CFT1, Protein CFT1 in Saccharomyces cerevisiae

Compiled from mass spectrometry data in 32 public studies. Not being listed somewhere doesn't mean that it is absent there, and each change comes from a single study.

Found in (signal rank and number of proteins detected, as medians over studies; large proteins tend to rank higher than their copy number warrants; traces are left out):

cultured cells  no. 2300 of 3800 (29 studies, middle half 1800 to 2500)

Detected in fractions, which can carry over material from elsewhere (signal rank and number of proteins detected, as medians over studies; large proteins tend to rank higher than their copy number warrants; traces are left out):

cultured cells, chromatin  no. 760 of 4300 (2 studies, 650 to 870)
cultured cells, 78,000 g pellet  no. 650 of 2800 (1 study)
cultured cells, 24,000 g pellet  no. 1000 of 3400 (1 study)

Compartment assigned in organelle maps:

nucleus  yeast cells

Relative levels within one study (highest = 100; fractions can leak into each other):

fractions of cultured cells: 78,000 g pellet 100, 24,000 g pellet 72, 12,000 g pellet 68, 6,000 g pellet 65, down to cytosol 11

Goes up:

Saccharomyces cerevisiae BY4741 cells grown in YPD; 41°C for 4 h vs 25°C, in wild-type: 2.9× (n=3)

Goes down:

Saccharomyces cerevisiae chemostat cultures at dilution rate 0.2 per hour; nitrogen limitation (C/N 50) vs carbon limitation: 1.4× (n=2)